## Ovis aries JEQ12_014603 (Citrate synthase) [A0A6P3E7X6]

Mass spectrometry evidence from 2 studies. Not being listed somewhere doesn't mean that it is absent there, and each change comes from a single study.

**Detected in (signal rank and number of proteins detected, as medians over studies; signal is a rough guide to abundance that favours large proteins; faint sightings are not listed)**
- liver  #520 of 4800 (1 study)

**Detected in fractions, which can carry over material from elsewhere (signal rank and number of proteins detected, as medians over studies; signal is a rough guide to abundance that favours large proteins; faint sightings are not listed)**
- amniotic epithelial cells, microvesicle-depleted culture medium  #180 of 2100 (1 study)
- amniotic epithelial cells, culture medium  #360 of 2400 (1 study)